DSP Desmoplakin, Macaca mulatta

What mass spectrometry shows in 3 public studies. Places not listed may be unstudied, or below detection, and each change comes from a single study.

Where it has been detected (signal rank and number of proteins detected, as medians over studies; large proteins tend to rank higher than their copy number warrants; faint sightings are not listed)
facial skin  no. 120 of 3400 (1 study)
heart  no. 320 of 3300 (1 study)
seminal plasma  no. 440 of 1600 (1 study)
thymus  no. 930 of 6800 (1 study)
thyroid gland  no. 1000 of 5000 (1 study)
pancreas  no. 1200 of 5300 (1 study)
duodenum  no. 1300 of 5900 (1 study)
pituitary gland  no. 1800 of 7200 (1 study)

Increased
albumin-depleted amniotic fluid from pregnant rhesus macaques | gestation day 110 vs day 85 | 2.1x (n=7)
albumin-depleted amniotic fluid from pregnant rhesus macaques | gestation day 135 vs day 85 | 1.8x (n=7)